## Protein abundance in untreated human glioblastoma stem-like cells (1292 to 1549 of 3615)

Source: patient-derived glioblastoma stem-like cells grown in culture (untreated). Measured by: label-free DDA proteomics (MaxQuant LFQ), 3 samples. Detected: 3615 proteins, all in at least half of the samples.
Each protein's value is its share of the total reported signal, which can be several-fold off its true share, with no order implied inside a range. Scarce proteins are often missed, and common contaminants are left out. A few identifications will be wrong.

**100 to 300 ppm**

| gene name | name |
| --- | --- |
| AASDHPPT | L-aminoadipate-semialdehyde dehydrogenase-phosphopantetheinyl transferase |
| ACTR1B | Beta-centractin |
| AGFG1 | Arf-GAP domain and FG repeat-containing protein 1 |
| APEH | Acylamino-acid-releasing enzyme |
| ARGLU1 | Arginine and glutamate-rich protein 1 |
| ARL3 | ADP-ribosylation factor-like protein 3 |
| ARL6IP5 | PRA1 family protein 3 |
| ARPC5 | Actin-related protein 2/3 complex subunit 5 |
| ATOX1 | Copper transport protein ATOX1 |
| ATRIP | ATR-interacting protein |
| AUP1 | Lipid droplet-regulating VLDL assembly factor AUP1 |
| BLVRB | Flavin reductase (NADPH) |
| BZW1 | eIF5-mimic protein 2 |
| CARM1 | Histone-arginine methyltransferase CARM1 |
| CDK2 | Cyclin-dependent kinase 2 |
| CENPV | Centromere protein V |
| CERS2 | Ceramide synthase 2 |
| CHLSN | Protein cholesin |
| CHMP4B | Charged multivesicular body protein 4b |
| CLUH | Clustered mitochondria protein homolog |
| COPS4 | COP9 signalosome complex subunit 4 |
| CPT2 | Carnitine O-palmitoyltransferase 2, mitochondrial |
| CTTN | Src substrate cortactin |
| DHFR/DHFR2 | Dihydrofolate reductase |
| DPP3 | Dipeptidyl peptidase 3 |
| DYNC1LI1 | Cytoplasmic dynein 1 light intermediate chain 1 |
| DYNLT1 | Dynein light chain Tctex-type 1 |
| EBNA1BP2 | Probable rRNA-processing protein EBP2 |
| EMD | Emerin |
| EZR | Ezrin |
| FAM162A | Protein FAM162A |
| FBLL1 | RNA 2'-O-methyltransferase FBLL1 |
| FLOT2 | Flotillin-2 |
| FXYD6 | FXYD domain-containing ion transport regulator 6 |
| GCN1 | Stalled ribosome sensor GCN1 |
| GFM1 | Elongation factor G, mitochondrial |
| GMFB | Glia maturation factor beta |
| GNG5/GNG5B | Guanine nucleotide-binding protein G(I)/G(S)/G(O) subunit gamma-5 |
| GPS1 | COP9 signalosome complex subunit 1 |
| HM13 | Signal peptide peptidase |
| HTRA2 | Serine protease HTRA2, mitochondrial |
| KIF21B | Kinesin-like protein KIF21B |
| KPNA1 | Importin subunit alpha-5 |
| LSM1 | U6 snRNA-associated Sm-like protein LSm1 |
| MCCC2 | Methylcrotonoyl-CoA carboxylase beta chain, mitochondrial |
| MCFD2 | Multiple coagulation factor deficiency protein 2 |
| MESD | LRP chaperone MESD |
| MICOS10 | MICOS complex subunit MIC10 |
| MRPL44 | Large ribosomal subunit protein mL44 |
| MYO9B | Unconventional myosin-IXb |
| NAA50 | N-alpha-acetyltransferase 50 |
| NAGK | N-acetyl-D-glucosamine kinase |
| NAT10 | RNA cytidine acetyltransferase |
| NAXE | NAD(P)H-hydrate epimerase |
| NCAM1 | Neural cell adhesion molecule 1 |
| NDUFA13 | NADH dehydrogenase [ubiquinone] 1 alpha subcomplex subunit 13 |
| NDUFS2 | NADH dehydrogenase [ubiquinone] iron-sulfur protein 2, mitochondrial |
| NDUFV1 | NADH dehydrogenase [ubiquinone] flavoprotein 1, mitochondrial |
| NHP2 | H/ACA ribonucleoprotein complex subunit 2 |
| NOC2L | Nucleolar complex protein 2 homolog |
| NOP53 | Ribosome biogenesis protein NOP53 |
| NUP43 | Nucleoporin Nup43 |
| NUP62 | Nuclear pore glycoprotein p62 |
| NXN | Nucleoredoxin |
| OGFOD1 | Prolyl 3-hydroxylase OGFOD1 |
| PDS5A | Sister chromatid cohesion protein PDS5 homolog A |
| PES1 | Pescadillo homolog |
| PGAM5 | Serine/threonine-protein phosphatase PGAM5, mitochondrial |
| PIN4 | Peptidyl-prolyl cis-trans isomerase NIMA-interacting 4 |
| POLR2C | DNA-directed RNA polymerase II subunit RPB3 |
| PPA2 | Inorganic pyrophosphatase 2, mitochondrial |
| PRTFDC1 | Phosphoribosyltransferase domain-containing protein 1 |
| PSMD14 | 26S proteasome non-ATPase regulatory subunit 14 |
| RRBP1 | Ribosome-binding protein 1 |
| RRP1B | Ribosomal RNA processing protein 1 homolog B |
| S100A6 | Protein S100-A6 |
| SAFB2 | Scaffold attachment factor B2 |
| SDCBP | Syntenin-1 |
| SEC63 | Translocation protein SEC63 homolog |
| SMAP | Small acidic protein |
| SMARCB1 | SWI/SNF-related matrix-associated actin-dependent regulator of chromatin subfamily B member 1 |
| SMC1A | Structural maintenance of chromosomes protein 1A |
| SMN1 | Survival motor neuron protein |
| SRPRB | Signal recognition particle receptor subunit beta |
| SRSF11 | Serine/arginine-rich splicing factor 11 |
| TCERG1 | Transcription elongation regulator 1 |
| TNPO2 | Transportin-2 |
| TOMM6 | Mitochondrial import receptor subunit TOM6 homolog |
| UQCR10 | Cytochrome b-c1 complex subunit 9 |
| VMA21 | Vacuolar ATPase assembly integral membrane protein VMA21 |
| WDR12 | Ribosome biogenesis protein WDR12 |
| YBX3 | Y-box-binding protein 3 |
| ZC3HAV1 | Zinc finger CCCH-type antiviral protein 1 |

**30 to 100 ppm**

| gene | name |
| --- | --- |
| ABCD3 | ATP-binding cassette sub-family D member 3 |
| ACACA | Acetyl-CoA carboxylase 1 |
| ACADM | Medium-chain specific acyl-CoA dehydrogenase, mitochondrial |
| ADGRG4 | Adhesion G-protein coupled receptor G4 |
| ADNP | Activity-dependent neuroprotector homeobox protein |
| ADSS2 | Adenylosuccinate synthetase isozyme 2 |
| AIF1L | Allograft inflammatory factor 1-like |
| ARL8B/ARL8A | ADP-ribosylation factor-like protein 8B |
| ARPC2 | Actin-related protein 2/3 complex subunit 2 |
| ARPC4 | Actin-related protein 2/3 complex subunit 4 |
| ARPP19 | cAMP-regulated phosphoprotein 19 |
| ATXN2L | Ataxin-2-like protein |
| BCAN | Brevican core protein |
| C12orf57 | Protein C10 |
| CIAPIN1 | Anamorsin |
| CLPB | Mitochondrial disaggregase |
| CNN2 | Calponin-2 |
| CNN3 | Calponin-3 |
| COPS5 | COP9 signalosome complex subunit 5 |
| CSTF2 | Cleavage stimulation factor subunit 2 |
| CTNNBL1 | Beta-catenin-like protein 1 |
| CTSA | Lysosomal protective protein |
| CTSB | Cathepsin B |
| DCTPP1 | dCTP pyrophosphatase 1 |
| DDX19A/DDX19B | ATP-dependent RNA helicase DDX19A |
| DHX29 | ATP-dependent RNA helicase DHX29 |
| DNAJC11 | DnaJ homolog subfamily C member 11 |
| DNMT1 | DNA (cytosine-5)-methyltransferase 1 |
| DOHH | Deoxyhypusine hydroxylase |
| DRG1 | Developmentally-regulated GTP-binding protein 1 |
| ECI1 | Enoyl-CoA delta isomerase 1, mitochondrial |
| EDC4 | Enhancer of mRNA-decapping protein 4 |
| EIF3H | Eukaryotic translation initiation factor 3 subunit H |
| ENY2 | Transcription and mRNA export factor ENY2 |
| ESYT1 | Extended synaptotagmin-1 |
| FAM136A | Protein FAM136A |
| FARSA | Phenylalanine--tRNA ligase alpha subunit |
| FIS1 | Mitochondrial fission 1 protein |
| FNTA | Protein farnesyltransferase/geranylgeranyltransferase type-1 subunit alpha |
| GCSH | Glycine cleavage system H protein, mitochondrial |
| GNG2 | Guanine nucleotide-binding protein G(I)/G(S)/G(O) subunit gamma-2 |
| GNL3 | Guanine nucleotide-binding protein-like 3 |
| GPR155 | Lysosomal cholesterol signaling protein |
| GPX1 | Glutathione peroxidase 1 |
| GSTO1 | Glutathione S-transferase omega-1 |
| GTF2A1 | Transcription initiation factor IIA subunit 1 |
| H1-10 | Histone H1.10 |
| HACD3 | Very-long-chain (3R)-3-hydroxyacyl-CoA dehydratase 3 |
| HDLBP | Vigilin |
| HMBS | Porphobilinogen deaminase |
| HMGN5 | High mobility group nucleosome-binding domain-containing protein 5 |
| HYPK | Huntingtin-interacting protein K |
| IMPDH1 | Inosine-5'-monophosphate dehydrogenase 1 |
| IPO4 | Importin-4 |
| ISG15 | Ubiquitin-like protein ISG15 |
| IST1 | IST1 homolog |
| LSM6 | U6 snRNA-associated Sm-like protein LSm6 |
| M6PR | Cation-dependent mannose-6-phosphate receptor |
| MAK16 | Protein MAK16 homolog |
| MAP1A | Microtubule-associated protein 1A |
| MBD3 | Methyl-CpG-binding domain protein 3 |
| MCAM | Cell surface glycoprotein MUC18 |
| MDC1 | Mediator of DNA damage checkpoint protein 1 |
| MDN1 | Midasin |
| MMUT | Methylmalonyl-CoA mutase, mitochondrial |
| MRPL1 | Large ribosomal subunit protein uL1m |
| MRPL19 | Large ribosomal subunit protein bL19m |
| MRPL34 | Large ribosomal subunit protein bL34m |
| MRPL39 | Large ribosomal subunit protein mL39 |
| MRPL47 | Large ribosomal subunit protein uL29m |
| MRPS25 | Small ribosomal subunit protein mS25 |
| MTCL2 | Microtubule cross-linking factor 2 |
| MXRA7 | Matrix-remodeling-associated protein 7 |
| NAE1 | NEDD8-activating enzyme E1 regulatory subunit |
| NDUFA10 | NADH dehydrogenase [ubiquinone] 1 alpha subcomplex subunit 10, mitochondrial |
| NDUFB9 | NADH dehydrogenase [ubiquinone] 1 beta subcomplex subunit 9 |
| NDUFS3 | NADH dehydrogenase [ubiquinone] iron-sulfur protein 3, mitochondrial |
| NDUFS8 | NADH dehydrogenase [ubiquinone] iron-sulfur protein 8, mitochondrial |
| NEMF | Ribosome quality control complex subunit NEMF |
| NIT2 | Omega-amidase NIT2 |
| NOMO1 | BOS complex subunit NOMO1 |
| NUCB1 | Nucleobindin-1 |
| NUDCD2 | NudC domain-containing protein 2 |
| NUDT11/NUDT10 | Diphosphoinositol polyphosphate phosphohydrolase 3-beta |
| NUP85 | Nuclear pore complex protein Nup85 |
| OSBPL8 | Oxysterol-binding protein-related protein 8 |
| P4HA1 | Prolyl 4-hydroxylase subunit alpha-1 |
| PACSIN2 | Protein kinase C and casein kinase substrate in neurons protein 2 |
| PCYT1A | Choline-phosphate cytidylyltransferase A |
| PDLIM5 | PDZ and LIM domain protein 5 |
| PITPNA | Phosphatidylinositol transfer protein alpha isoform |
| PLA2G4A | Cytosolic phospholipase A2 |
| PLAA | Phospholipase A-2-activating protein |
| PMPCB | Mitochondrial-processing peptidase subunit beta |
| POLD1 | DNA polymerase delta catalytic subunit |
| POLR2E | DNA-directed RNA polymerases I, II, and III subunit RPABC1 |
| POLR2I | DNA-directed RNA polymerase II subunit RPB9 |
| PON2 | Serum paraoxonase/arylesterase 2 |
| PPHLN1 | Periphilin-1 |
| PQBP1 | Polyglutamine-binding protein 1 |
| PRKAR1A | cAMP-dependent protein kinase type I-alpha regulatory subunit |
| PTPA | Serine/threonine-protein phosphatase 2A activator |
| PTRHD1 | Putative peptidyl-tRNA hydrolase PTRHD1 |
| PURB | Transcriptional regulator protein Pur-beta |
| PUS7 | Pseudouridylate synthase 7 homolog |
| PWP1 | Periodic tryptophan protein 1 homolog |
| RAB1A | Ras-related protein Rab-1A |
| RANBP3 | Ran-binding protein 3 |
| RAP1GDS1 | Rap1 GTPase-GDP dissociation stimulator 1 |
| RBM12 | RNA-binding protein 12 |
| REEP5 | Receptor expression-enhancing protein 5 |
| RFC1 | Replication factor C subunit 1 |
| RFC5 | Replication factor C subunit 5 |
| RHEB | GTP-binding protein Rheb |
| RNF126 | E3 ubiquitin-protein ligase RNF126 |
| RNPEP | Aminopeptidase B |
| RPL13A | Large ribosomal subunit protein uL13 |
| SAP18 | Histone deacetylase complex subunit SAP18 |
| SCAF4 | SR-related and CTD-associated factor 4 |
| SELENOI | Ethanolaminephosphotransferase 1 |
| SF3A2 | Splicing factor 3A subunit 2 |
| SHPRH | E3 ubiquitin-protein ligase SHPRH |
| SMC2 | Structural maintenance of chromosomes protein 2 |
| SNTB1 | Beta-1-syntrophin |
| SOX10 | Transcription factor SOX-10 |
| SPCS1 | Signal peptidase complex subunit 1 |
| SPCS2 | Signal peptidase complex subunit 2 |
| SPR | Sepiapterin reductase |
| SRSF5 | Serine/arginine-rich splicing factor 5 |
| STAG2 | Cohesin subunit SA-2 |
| STAU1 | Double-stranded RNA-binding protein Staufen homolog 1 |
| STUB1 | E3 ubiquitin-protein ligase CHIP |
| SURF4 | Surfeit locus protein 4 |
| SYNJ2BP-COX16 | Cytochrome c oxidase assembly protein COX16 homolog, mitochondrial |
| TADA3 | Transcriptional adapter 3 |
| TBCB | Tubulin-folding cofactor B |
| TBCE | Tubulin-specific chaperone E |
| TECR | Very-long-chain enoyl-CoA reductase |
| TET2 | Methylcytosine dioxygenase TET2 |
| TIAL1 | Nucleolysin TIAR |
| TIMM8B | Mitochondrial import inner membrane translocase subunit Tim8 B |
| TMEM43 | Transmembrane protein 43 |
| TOP2A | DNA topoisomerase 2-alpha |
| TOP2B | DNA topoisomerase 2-beta |
| TP53 | Cellular tumor antigen p53 |
| TPP2 | Tripeptidyl-peptidase 2 |
| TSPAN7 | Tetraspanin-7 |
| TXN2 | Thioredoxin, mitochondrial |
| TYMS | Thymidylate synthase |
| UBA6 | Ubiquitin-like modifier-activating enzyme 6 |
| UBE2T | Ubiquitin-conjugating enzyme E2 T |
| UBL5 | Ubiquitin-like protein 5 |
| UBLCP1 | Ubiquitin-like domain-containing CTD phosphatase 1 |
| UFM1 | Ubiquitin-fold modifier 1 |
| USO1 | General vesicular transport factor p115 |
| USP11 | Ubiquitin carboxyl-terminal hydrolase 11 |
| VAPB | Vesicle-associated membrane protein-associated protein B/C |
| VPS4B | Vacuolar protein sorting-associated protein 4B |
| WDHD1 | WD repeat and HMG-box DNA-binding protein 1 |
| XRN2 | 5'-3' exoribonuclease 2 |
| YTHDF2 | YTH domain-containing family protein 2 |
| ZBED4 | Zinc finger BED domain-containing protein 4 |
| ZC3H14 | Zinc finger CCCH domain-containing protein 14 |
| ZRANB2 | Zinc finger Ran-binding domain-containing protein 2 |
| ZW10 | Centromere/kinetochore protein zw10 homolog |